# fadE Acyl-coenzyme A dehydrogenase, Escherichia coli

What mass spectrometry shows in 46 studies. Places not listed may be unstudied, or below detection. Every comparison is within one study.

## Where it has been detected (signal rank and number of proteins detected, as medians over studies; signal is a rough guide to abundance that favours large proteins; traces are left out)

- bdelloplasts (Escherichia coli with Bdellovibrio bacteriovorus): rank 140 of 670 (1 study)
- biofilm: rank 680 of 2100 (2 studies, 470 to 880)
- cultured cells (Escherichia coli with Piromyces finnis): rank 610 of 1600 (1 study)
- cultured cells: rank 970 of 2000 (31 studies, middle half 590 to 1200)
- cultured cells (Escherichia coli with Escherichia virus T7): rank 1600 of 2700 (1 study)

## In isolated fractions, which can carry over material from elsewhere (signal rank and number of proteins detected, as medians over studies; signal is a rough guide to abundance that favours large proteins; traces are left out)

- cultured cells, outer membrane: rank 47 of 400 (1 study)
- cultured cells, membrane vesicles, gradient fraction 4: rank 120 of 2000 (1 study)
- cultured cells, membrane vesicles, gradient fraction 5: rank 160 of 2000 (1 study)
- cultured cells, membrane vesicles, gradient fraction 3: rank 160 of 1600 (1 study)
- cultured cells, membranes: rank 200 of 1600 (2 studies, 130 to 280)
- cultured cells, membrane vesicles, gradient fraction 6: rank 230 of 2000 (1 study)
- cultured cells, inclusion bodies: rank 250 of 1100 (1 study)
- cultured cells, membrane vesicles, gradient fraction 7: rank 330 of 2000 (1 study)
- cultured cells, membrane vesicles, gradient fraction 11: rank 360 of 1900 (1 study)
- cultured cells, membrane vesicles, gradient fraction 8: rank 470 of 2000 (1 study)
- cultured cells, insoluble fraction: rank 530 of 2100 (1 study)

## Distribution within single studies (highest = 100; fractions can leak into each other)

- fractions of cultured cells: membrane vesicles, gradient fraction 4 100, membrane vesicles, gradient fraction 3 78, membrane vesicles, gradient fraction 5 77, membrane vesicles, gradient fraction 6 54, down to membrane vesicles, gradient fraction 8 26
- fractions of cultured cells: Tris/SDS-soluble fraction 100, Tris/Triton X-100-soluble fraction 52

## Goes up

- TMN-selected variant TMN_2 vs parental strain, both water controls [biofilms of Escherichia coli variant TMN_2 derived from strain Ec1655 vs biofilms of Escherichia coli strain Ec1655]: 2-fold (n=4)
- dnaKJ deletion vs wild type [Escherichia coli MG1655 cells grown in LB]: 2.5-fold (n=2)
- ssrA deletion vs wild type, both with pMW118 vector [Escherichia coli BW25113 cultures carrying the pMW118 vector]: 1.5-fold (n=3)
- editing-deficient IleRS vs wild-type IleRS, both with clpB deletion and valine added [Escherichia coli K-12 cells]: 3.2-fold (n=4)
- editing-deficient IleRS vs wild-type IleRS, both with clpB deletion and norvaline added [Escherichia coli K-12 cells]: 3.1-fold (n=4)
- valine added vs no addition, editing-deficient IleRS with clpB deletion [Escherichia coli K-12 cells]: 3-fold (n=4)
- norvaline added vs no addition, editing-deficient IleRS with clpB deletion [Escherichia coli K-12 cells]: 1.9-fold (n=4)
- valine added vs no addition, editing-deficient IleRS [Escherichia coli K-12 cells]: 2.4-fold (n=4)
- periplasmic hGH production (DsbA signal peptide) vs empty vector [Escherichia coli W3110 Δrha cells carrying a rhamnose-inducible expression vector, grown in LB]: 3.9-fold (n=3)
- periplasmic hGH production (OmpA signal peptide) vs empty vector [Escherichia coli W3110 Δrha cells carrying a rhamnose-inducible expression vector, grown in LB]: 2.5-fold (n=3)
- aerobic vs anaerobic growth, wild type [uropathogenic Escherichia coli CFT073 cells grown in MOPS glucose minimal medium]: 2.1-fold (n=3)
- aerobic vs anaerobic growth, wild type [Escherichia coli K-12 MG1655 cells grown in MOPS glucose minimal medium]: 1.8-fold (n=3)
- carbon starvation (4 h in M9 salts without carbon) vs exponential growth in LB [Escherichia coli K-12 cultures grown in LB]: 20-fold (n=2)
- reduced CM-AMP1 (sub-lethal) vs untreated [Escherichia coli K-12 cultures]: 1.6-fold (n=5)
- 5x rnpA49 amplification vs rnpA49 parent, both at 30 C [Escherichia coli K-12 MG1655 cultures]: 1.7-fold (n=2)
- 5x rnpA49 amplification vs rnpA49 parent, both at 40 C [Escherichia coli K-12 MG1655 cultures]: 2.6-fold (n=2)
- evolved K4Me1 vs K4e parental strain, during mevalonate production [engineered formatotrophic Escherichia coli K4 strains carrying the mevalonate pathway plasmid]: 7.5-fold (n=4)
- evolved K4Me2 vs K4e parental strain, during mevalonate production [engineered formatotrophic Escherichia coli K4 strains carrying the mevalonate pathway plasmid]: 8.4-fold (n=4)
- K4M* strain vs K4e parental strain [engineered formatotrophic Escherichia coli K4 strains]: quantified only in K4M* (n=3)
- evolved K4Me1 vs K4e parental strain [engineered formatotrophic Escherichia coli K4 strains]: quantified only in K4Me1 (n=3)
- evolved K4Me2 vs K4e parental strain [engineered formatotrophic Escherichia coli K4 strains]: quantified only in K4Me2 (n=3)
- tolC ybjP double deletion vs wild type, exponential phase [Escherichia coli BW25113 cells grown in Mueller Hinton broth, exponential phase]: 1.7-fold (n=3)
- tolC ybjP double deletion vs wild type, stationary phase [Escherichia coli BW25113 cells grown in Mueller Hinton broth, stationary phase]: 2.9-fold (n=3)

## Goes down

- pta mutant vs wild type [Escherichia coli cells]: quantified only in wild type (n=3)
- 90 min outgrowth vs stationary phase (0 min) [Escherichia coli K-12 cells growing in LB]: 1.8-fold (n=2)
- miaA deletion vs wild type [extraintestinal pathogenic Escherichia coli strain UTI89 grown in LB to mid-log phase]: 1.8-fold (n=3)
- hfq deletion vs wild type [Escherichia coli K-12 MG1655 cells grown in Gutnick minimal medium and nitrogen-starved for 24 h]: 1.5-fold (n=3)
- nitroxoline-resistant mutant M1 vs wild type [Escherichia coli ATCC 25922 grown to early stationary phase in Mueller-Hinton broth]: 2.5-fold (n=4)
- lon E240K suppressor vs rnpA49 parent, both at 30 C [Escherichia coli K-12 MG1655 cultures]: 2.3-fold (n=2)
- cystobactamid-resistant mutant vs wild type [Escherichia coli clinical isolate 2 cultured to early stationary phase]: 1.8-fold (n=4)
- glucose plus casamino acids vs glucose only, wild type [Escherichia coli BW25113 cells grown in M9 minimal medium]: 2.3-fold (n=3)
- 0.5 mM IPTG vs no IPTG, phaB plasmid [engineered E. coli strain MX203 cultures]: quantified only in phaB uninduced (n=3)

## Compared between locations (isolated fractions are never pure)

- Tris/Triton X-100-soluble fraction vs Tris-soluble fraction [Escherichia coli K-12 MG1655 cells grown in LB to early stationary phase]: quantified only in Triton-soluble (n=3)
- Tris/SDS-soluble fraction vs Tris-soluble fraction [Escherichia coli K-12 MG1655 cells grown in LB to early stationary phase]: quantified only in SDS-soluble (n=3)